dctP – C4-dicarboxylate-binding periplasmic protein DctP in Vibrio cholerae

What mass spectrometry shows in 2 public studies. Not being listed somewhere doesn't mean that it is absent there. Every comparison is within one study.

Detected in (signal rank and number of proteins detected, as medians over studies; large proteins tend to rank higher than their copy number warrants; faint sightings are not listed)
cultured cells | rank 1100 of 2200 (1 study)

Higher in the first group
rssP::kan mutant vs wild type — isolated membrane fraction of Vibrio cholerae N16961 grown in LB broth — 6.1× (n=2)
luxO knockout vs wild type — Vibrio cholerae cells — 1.8× (n=4)
hapR complemented vs parent strain — Vibrio cholerae N16961 cells — 2.1× (n=4)

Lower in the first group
rpoN knockout vs wild type — Vibrio cholerae cells — 1.5× (n=4)
luxO and hapR double knockout vs luxO knockout — Vibrio cholerae cells — 2.2× (n=4)
rpoN knockout vs parent strain — Vibrio cholerae N16961 cells — 4.3× (n=4)